**Rpl12 (Large ribosomal subunit protein uL11) in Mus musculus (entries 1 to 297 of 595)**

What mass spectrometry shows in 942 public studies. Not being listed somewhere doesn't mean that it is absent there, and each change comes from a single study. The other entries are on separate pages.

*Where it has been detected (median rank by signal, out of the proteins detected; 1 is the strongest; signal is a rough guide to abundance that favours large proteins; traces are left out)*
• hepatoma cells  rank 21 of 8600 (1 study)
• pluripotent stem cells  rank 28 of 7000 (1 study)
• MEF cells  rank 53 of 5100 (1 study)
• Hepa 1-6 cells  rank 58 of 6100 (2 studies, 43 to 74)
• tenocytes  rank 59 of 6200 (1 study)
• retinal progenitor cells  rank 65 of 4700 (1 study)
• intestinal crypts  rank 60 of 3800 (2 studies, 33 to 87)
• inhibitory forebrain neurons  rank 61 of 3800 (1 study)
• forearm bone  rank 84 of 6400 (1 study)
• Hoxb8 progenitor cells  rank 73 of 4800 (1 study)
• liver-recruited macrophages  rank 72 of 4600 (1 study)
• pancreatic epithelial cells  rank 80 of 5400 (1 study)
• J774A.1 cells  rank 62 of 3200 (2 studies, 36 to 89)
• Paneth cells (Mus musculus with Salmonella enterica)  rank 75 of 4600 (1 study)
• Paneth cells  rank 76 of 4600 (1 study)
• J774A.1 cells (Mus musculus with Mycobacterium smegmatis)  rank 24 of 430 (1 study)
• C2C12 cells  rank 91 of 6100 (2 studies, 90 to 92)
• BMA3.1A7 cells  rank 90 of 5500 (1 study)
• Neuro-2a cells  rank 94 of 5200 (4 studies, 75 to 120)
• pelvis  rank 110 of 6100 (1 study)
• GT1-7 cells  rank 84 of 3700 (1 study)
• calvaria  rank 94 of 4600 (1 study)
• pancreatic cancer cells  rank 120 of 7100 (1 study)
• BV-2 cells  rank 110 of 6000 (5 studies, 67 to 250)
• immortalized bone marrow-derived macrophages  rank 96 of 4400 (5 studies, 84 to 120)
• CGR8 cells  rank 120 of 6000 (1 study)
• Ba/F3 cells  rank 110 of 4900 (3 studies, 100 to 340)
• embryonic stem cells  rank 110 of 4900 (26 studies, middle half 61 to 230)
• cecal submucosal edema  rank 69 of 2100 (1 study)
• pancreas  rank 80 of 2700 (5 studies, 62 to 220)
• CD8+ T cells  rank 130 of 6500 (15 studies, middle half 92 to 230)
• RAW264.7 cells (Mus musculus with Streptococcus suis)  rank 85 of 2800 (1 study)
• peritoneal macrophages  rank 130 of 6800 (1 study)
• cytotoxic T cells  rank 130 of 6600 (5 studies, 79 to 150)
• T-cell blasts  rank 100 of 4100 (1 study)
• IMG microglial cells  rank 140 of 7700 (2 studies, 140 to 150)
• forebrain excitatory neurons  rank 110 of 4700 (1 study)
• neuroblastoma tumor  rank 150 of 8200 (2 studies, 100 to 200)
• blastocyst  rank 110 of 4200 (5 studies, 85 to 140)
• embryonic fibroblasts  rank 120 of 4800 (26 studies, middle half 81 to 230)
• MutuDC cells  rank 140 of 6400 (1 study)
• mast cells  rank 140 of 6600 (1 study)
• blood progenitor cells  rank 160 of 8300 (1 study)
• calvarial osteoblasts  rank 120 of 4800 (1 study)
• posterior presomitic mesoderm  rank 160 of 7400 (1 study)
• Pfa1 embryonic fibroblasts  rank 81 of 1900 (1 study)
• CLU177 cells  rank 120 of 4100 (1 study)
• cancer-associated fibroblasts  rank 140 of 5500 (1 study)
• γδT17 cells  rank 140 of 6100 (1 study)
• gastruloids  rank 130 of 5000 (1 study)
• anterior presomitic mesoderm  rank 160 of 7500 (1 study)
• somites  rank 160 of 7500 (1 study)
• head  rank 140 of 5800 (1 study)
• preCFU-E bone marrow progenitors  rank 130 of 4400 (1 study)
• macrophages  rank 140 of 5500 (2 studies, 120 to 160)
• cultured microglia  rank 160 of 7000 (1 study)
• primary myoblasts  rank 140 of 5000 (2 studies, 130 to 150)
• bone marrow  rank 100 of 2600 (5 studies, 57 to 150)
• hematopoietic progenitor cells  rank 160 of 6600 (1 study)
• Pfa1 cells  rank 130 of 4100 (1 study)
• CD4+ T cells  rank 160 of 6100 (9 studies, middle half 62 to 510)
• splenic red pulp macrophages  rank 160 of 6400 (1 study)
• AML12 cells  rank 130 of 4100 (3 studies, 100 to 160)
• intestinal organoids  rank 140 of 4600 (3 studies, 51 to 200)
• marginal zone B cells  rank 150 of 4900 (1 study)
• mIMCD-3 cells  rank 150 of 5100 (2 studies, 110 to 190)
• splenic marginal zone B cells  rank 150 of 4900 (1 study)
• mammary tumor cells  rank 110 of 2800 (2 studies, 85 to 140)
• AML cells  rank 160 of 5600 (1 study)
• RIL-175 cells  rank 96 of 1900 (1 study)
• small cell lung cancer cells  rank 170 of 5700 (1 study)
• iKras PDAC cells  rank 160 of 5100 (1 study)
• thymus  rank 200 of 7800 (3 studies, 190 to 220)
• mini-oocytes  rank 180 of 6000 (1 study)
• preMegE bone marrow progenitors  rank 150 of 4200 (1 study)
• prostate  rank 130 of 3100 (2 studies, 120 to 140)
• C2C12 myotubes  rank 140 of 3700 (4 studies, 25 to 200)
• bEnd.3 cells  rank 180 of 5300 (2 studies, 140 to 210)
• 3T3-L1 adipocytes  rank 130 of 3000 (1 study)
• neocortex  rank 180 of 5100 (1 study)
• leukemia stem cells  rank 190 of 6100 (2 studies, 150 to 230)
• intestinal epithelial cells  rank 210 of 7300 (1 study)
• kidney medullary cells  rank 160 of 4200 (1 study)
• adipose tissue  rank 200 of 6500 (1 study)
• NCU10K cells  rank 150 of 3600 (1 study)
• fetal liver HSPCs  rank 160 of 3800 (1 study)
• intestine  rank 200 of 6000 (4 studies, 150 to 280)
• embryo  rank 190 of 5400 (2 studies, 95 to 280)
• LSK hematopoietic stem and progenitor cells  rank 100 of 1500 (1 study)
• Hoxb8-derived macrophages  rank 190 of 5100 (2 studies, 180 to 190)
• stomach  rank 230 of 7700 (3 studies, 89 to 320)
• cardiac outflow tract  rank 210 of 6200 (1 study)
• cortical projection neurons  rank 100 of 1400 (1 study)
• peritoneal exudate cells  rank 190 of 4700 (1 study)
• pancreatic islets  rank 200 of 5500 (7 studies, 88 to 380)
• RAW264.7 cells  rank 170 of 3800 (6 studies, 78 to 460)
• immortalized macrophages  rank 160 of 3400 (2 studies, 150 to 180)
• activated B cells  rank 250 of 7800 (2 studies, 150 to 340)
• neural stem cells  rank 170 of 3600 (4 studies, 150 to 630)
• natural killer cells  rank 190 of 4600 (2 studies, 110 to 270)
• muscle stem cells  rank 220 of 5900 (2 studies, 97 to 340)
• lineage-negative bone marrow cells  rank 180 of 4000 (1 study)
• small intestine epithelium  rank 190 of 4200 (2 studies, 97 to 280)
• NIH-3T3 cells  rank 190 of 4100 (10 studies, middle half 130 to 280)
• splenic CD4+ T cells  rank 120 of 1700 (1 study)
• dorsal root ganglion  rank 260 of 7900 (3 studies, 260 to 780)
• alveolar macrophages  rank 190 of 4000 (1 study)
• pericytes  rank 220 of 5000 (1 study)
• tail tendon  rank 150 of 2300 (1 study)
• pre-B cells  rank 170 of 3000 (2 studies, 93 to 240)
• neural progenitor cells  rank 150 of 2400 (3 studies, 58 to 230)
• ovary  rank 260 of 6900 (2 studies, 200 to 320)
• gonadal white adipocytes  rank 280 of 7600 (1 study)
• KPK cells  rank 200 of 3700 (1 study)
• kidney glomerulus  rank 300 of 8800 (1 study)
• activated T cells  rank 160 of 2300 (1 study)
• peritoneal mast cells  rank 230 of 4700 (1 study)
• embryonic cerebral cortex  rank 260 of 6200 (2 studies, 160 to 360)
• distal colon  rank 260 of 6000 (1 study)
• lung adenocarcinoma cells  rank 260 of 5500 (1 study)
• proximal colon  rank 270 of 5900 (1 study)
• KP-1 cells  rank 210 of 3600 (1 study)
• lens  rank 200 of 3100 (2 studies, 110 to 290)
• submandibular gland  rank 220 of 3900 (1 study)
• paw skin  rank 300 of 6900 (2 studies, 260 to 350)
• intestinal crypt (Paneth cell-enriched)  rank 120 of 1000 (1 study)
• large intestine  rank 310 of 7300 (1 study)
• bone marrow monocytes  rank 230 of 4100 (1 study)
• femur  rank 220 of 3700 (2 studies, 98 to 350)
• spermatocytes  rank 310 of 7000 (1 study)
• cortical neurons  rank 270 of 4900 (9 studies, middle half 230 to 470)
• spinal cord macrophages  rank 350 of 8400 (1 study)
• LM3 cells  rank 290 of 5800 (1 study)
• spleen  rank 300 of 6100 (13 studies, middle half 160 to 330)
• muscle satellite cells  rank 200 of 2700 (1 study)
• TtT/GF cells  rank 170 of 2000 (1 study)
• spermatogonia  rank 300 of 5900 (2 studies, 220 to 380)
• N9 microglia  rank 310 of 6300 (1 study)
• T cells  rank 280 of 5100 (4 studies, 130 to 390)
• naive CD8+ T cells  rank 280 of 4700 (2 studies, 230 to 330)
• activated splenocytes  rank 290 of 5000 (1 study)
• fibroblasts  rank 320 of 6400 (2 studies, 190 to 460)
• bone marrow inflammatory monocytes  rank 340 of 6700 (1 study)
• sublingual gland  rank 260 of 3900 (1 study)
• round spermatids  rank 330 of 6100 (2 studies, 240 to 420)
• bone marrow pro/pre-B cells  rank 270 of 4200 (1 study)
• cortical cultures (Mus musculus with Human alphaherpesvirus 1)  rank 270 of 4100 (1 study)
• jejunum  rank 290 of 4500 (4 studies, 180 to 480)
• cortical cultures  rank 220 of 2700 (2 studies, 220 to 230)
• bone marrow-derived macrophages  rank 260 of 3600 (13 studies, middle half 140 to 520)
• oocytes and preimplantation embryos  rank 220 of 2600 (1 study)
• testis  rank 310 of 5200 (9 studies, middle half 260 to 340)
• skin  rank 220 of 2600 (4 studies, 74 to 1100)
• back skin  rank 260 of 3600 (1 study)
• colon epithelial cells  rank 300 of 4700 (5 studies, 140 to 580)
• morula  rank 220 of 2400 (4 studies, 120 to 620)
• hepatocytes  rank 280 of 3900 (5 studies, 140 to 1200)
• MIN6 cells  rank 340 of 5600 (2 studies, 150 to 520)
• spinal cord stem cell cultures  rank 320 of 4900 (1 study)
• B16-F10 cells  rank 390 of 7400 (1 study)
• bone marrow stromal cells  rank 130 of 800 (1 study)
• Y1 cells  rank 280 of 3400 (1 study)
• lymph node fibroblastic reticular cells  rank 250 of 2800 (1 study)
• colon  rank 270 of 3300 (12 studies, middle half 160 to 350)
• colon epithelium (Mus musculus with Citrobacter rodentium)  rank 380 of 6300 (1 study)
• bone marrow-derived dendritic cells  rank 260 of 2900 (2 studies, 180 to 330)
• gastric epithelial cells  rank 320 of 4400 (1 study)
• tendon  rank 230 of 2300 (3 studies, 64 to 600)
• MPC3 cells  rank 240 of 2500 (1 study)
• induced regulatory T cells  rank 300 of 3800 (1 study)
• bone marrow neutrophils  rank 310 of 4000 (3 studies, 300 to 1300)
• left atrium  rank 360 of 5300 (2 studies, 280 to 440)
• bone marrow-derived macrophages (Mus musculus with Mycobacterium avium)  rank 230 of 2100 (1 study)
• glomerulus  rank 330 of 4200 (5 studies, 40 to 2100)
• primary neurons  rank 360 of 5000 (2 studies, 300 to 420)
• Th2 cells  rank 430 of 7200 (2 studies, 300 to 560)
• Th17 cells  rank 350 of 4600 (2 studies, 130 to 560)
• EpH4 cells  rank 220 of 1800 (1 study)
• blood basophils  rank 310 of 3700 (1 study)
• spleen B cells  rank 410 of 5900 (2 studies, 300 to 510)
• granulosa cells  rank 300 of 3200 (1 study)
• MH22a cells  rank 430 of 6300 (1 study)
• glomerular endothelial cells  rank 340 of 4000 (1 study)
• spinal cord neural stem cells  rank 400 of 5400 (1 study)
• cecum  rank 350 of 4200 (1 study)
• brain endothelial cells  rank 330 of 3700 (6 studies, 200 to 620)
• colon tuft cells  rank 160 of 830 (1 study)
• mesangial cells  rank 320 of 3500 (1 study)
• right atrium  rank 410 of 5500 (2 studies, 270 to 540)
• full-grown oocytes  rank 310 of 3200 (2 studies)
• lung tumor-derived cells  rank 240 of 1800 (1 study)
• subcutaneous white adipose tissue  rank 440 of 6100 (3 studies, 340 to 560)
• hippocampal CA pyramidal cell layer  rank 340 of 3800 (1 study)
• osteoclasts  rank 330 of 3400 (1 study)
• late 1-cell embryo  rank 410 of 5200 (2 studies, 360 to 460)
• orthotopic ovarian tumor  rank 170 of 930 (1 study)
• activated CD4+ T cells  rank 390 of 4600 (2 studies, 340 to 440)
• liver sinusoidal endothelial cells  rank 480 of 6500 (1 study)
• E0771 cells  rank 460 of 6000 (1 study)
• liver  rank 400 of 4300 (99 studies, middle half 270 to 600)
• reticulocytes  rank 270 of 2000 (1 study)
• ileum  rank 240 of 1600 (3 studies, 190 to 840)
• lung  rank 430 of 5000 (22 studies, middle half 330 to 560)
• primary hepatocytes  rank 430 of 4900 (2 studies, 260 to 600)
• astrocytes  rank 510 of 6800 (2 studies, 120 to 890)
• epididymal white adipose tissue  rank 420 of 4800 (5 studies, 250 to 970)
• colon crypt stem cells  rank 250 of 1600 (1 study)
• brainstem  rank 430 of 5000 (2 studies, 270 to 600)
• monocytic MDSCs  rank 270 of 1900 (1 study)
• skin fibroblasts  rank 450 of 5400 (1 study)
• bone marrow-derived dendritic cells (Mus musculus with Murine coronavirus)  rank 320 of 2600 (1 study)
• aortic root  rank 310 of 2400 (1 study)
• suprachiasmatic nucleus  rank 240 of 1500 (1 study)
• colon secretory progenitor cells  rank 220 of 1100 (1 study)
• spleen T cells  rank 380 of 3300 (1 study)
• metaphase II oocytes  rank 270 of 1600 (1 study)
• Hoxb8-derived neutrophils  rank 410 of 3900 (1 study)
• NSC-34 cells  rank 530 of 6300 (1 study)
• dentate gyrus  rank 410 of 3800 (2 studies, 240 to 580)
• extensor digitorum longus muscle  rank 390 of 3400 (2 studies, 340 to 440)
• forepaw  rank 400 of 3500 (1 study)
• blood myeloid cells  rank 520 of 6000 (1 study)
• hippocampal neurons  rank 580 of 7300 (2 studies, 280 to 880)
• colon absorptive progenitor cells  rank 280 of 1600 (1 study)
• C2C12 myoblasts  rank 280 of 1700 (1 study)
• gonadal adipose tissue  rank 550 of 6400 (1 study)
• MC3T3 cells  rank 150 of 480 (1 study)
• soleus muscle  rank 450 of 4200 (7 studies, 350 to 570)
• preosteoclasts  rank 510 of 5600 (1 study)
• germinal vesicle oocytes  rank 420 of 3800 (2 studies, 240 to 600)
• neural retina  rank 550 of 6200 (2 studies, 520 to 570)
• microglia  rank 530 of 5600 (10 studies, middle half 340 to 650)
• skeletal muscle fibers  rank 270 of 1500 (3 studies, 260 to 450)
• B cells  rank 550 of 6000 (3 studies, 110 to 1800)
• hematopoietic stem cells  rank 280 of 1500 (3 studies, 60 to 460)
• dentate gyrus granule cell layer  rank 440 of 3700 (1 study)
• MII oocytes  rank 520 of 5200 (3 studies, 310 to 520)
• hepatocellular carcinoma tumor  rank 240 of 1100 (1 study)
• lung neutrophils  rank 460 of 4000 (2 studies, 310 to 600)
• Hoxb8-FL cells  rank 370 of 2600 (1 study)
• cortical GFP-negative cells  rank 460 of 3900 (2 studies, 390 to 540)
• renal proximal tubule cells  rank 330 of 2000 (1 study)
• type II pneumocytes  rank 300 of 1600 (1 study)
• intestinal villus  rank 240 of 1000 (1 study)
• lung endothelial cells  rank 230 of 900 (1 study)
• embryo head  rank 650 of 7400 (1 study)
• intestinal dendritic cells  rank 180 of 580 (1 study)
• thoracic aorta  rank 500 of 4400 (2 studies, 430 to 580)
• 8-cell embryo  rank 330 of 1900 (4 studies, 270 to 470)
• cochlea  rank 280 of 1300 (1 study)
• glomeruli  rank 770 of 9700 (1 study)
• midbrain  rank 560 of 5100 (1 study)
• cornea (Mus musculus with Homo sapiens)  rank 220 of 830 (1 study)
• retina  rank 480 of 3800 (14 studies, middle half 320 to 600)
• oocytes  rank 350 of 2000 (8 studies, middle half 280 to 460)
• humerus  rank 120 of 240 (1 study)
• lung fibroblasts  rank 670 of 7100 (1 study)
• skeletal muscle endothelial cells  rank 230 of 810 (1 study)
• reprogrammed hepatocytes  rank 500 of 3800 (1 study)
• colon enterocytes  rank 320 of 1500 (1 study)
• late 2-cell embryo  rank 600 of 5200 (2 studies, 500 to 690)
• ileum (Mus musculus with Schistosoma mansoni)  rank 270 of 1100 (1 study)
• left ventricle  rank 570 of 4700 (6 studies, 380 to 700)
• Renca cells  rank 250 of 920 (1 study)
• cortical astrocytes  rank 680 of 6500 (1 study)
• pancreatic cancer organoids  rank 610 of 5100 (1 study)
• kidney  rank 600 of 4800 (28 studies, middle half 510 to 790)
• 1-cell embryo  rank 390 of 2000 (2 studies, 300 to 470)
• lymph node T cells  rank 730 of 7000 (1 study)
• saliva  rank 460 of 2700 (1 study)
• right ventricle  rank 610 of 4800 (4 studies, 380 to 670)
• brown adipose tissue  rank 550 of 3800 (12 studies, middle half 430 to 830)
• Purkinje cells  rank 460 of 2600 (1 study)
• quadriceps muscle  rank 500 of 3100 (3 studies, 440 to 570)
• colonic mucus  rank 350 of 1500 (1 study)
• cerebral microvessels  rank 440 of 2300 (1 study)
• gastrocnemius muscle  rank 510 of 3100 (6 studies, 380 to 600)
• heart endothelial cells  rank 260 of 820 (1 study)
• seminal vesicle  rank 220 of 560 (1 study)
• small mesenteric artery  rank 320 of 1100 (1 study)
• naive CD4+ T cells  rank 570 of 3500 (4 studies, 180 to 1400)
• hypothalamus  rank 600 of 3900 (9 studies, middle half 430 to 800)
• skeletal muscle  rank 550 of 3300 (15 studies, middle half 480 to 790)
• forebrain  rank 660 of 4700 (2 studies, 640 to 690)
• peripheral nerve  rank 530 of 2900 (1 study)
• cerebral cortex  rank 660 of 4500 (15 studies, middle half 540 to 1000)
• lung tumor  rank 690 of 5000 (2 studies, 560 to 820)
• pulmonary artery smooth muscle cells  rank 460 of 2200 (1 study)
• triceps brachii muscle  rank 440 of 2000 (1 study)
• medial prefrontal cortex  rank 490 of 2400 (1 study)
• synovial fluid  rank 450 of 2000 (1 study)
• embryonic heart ventricle  rank 230 of 500 (1 study)
• middle cerebral artery  rank 330 of 1100 (1 study)
• cortical neurons (Mus musculus with West Nile virus)  rank 710 of 4800 (1 study)
• prefrontal cortex  rank 780 of 5600 (4 studies, 600 to 1500)
• tibialis anterior muscle  rank 470 of 2000 (3 studies, 350 to 890)
• subcutaneous adipose tissue  rank 830 of 6200 (2 studies, 260 to 1400)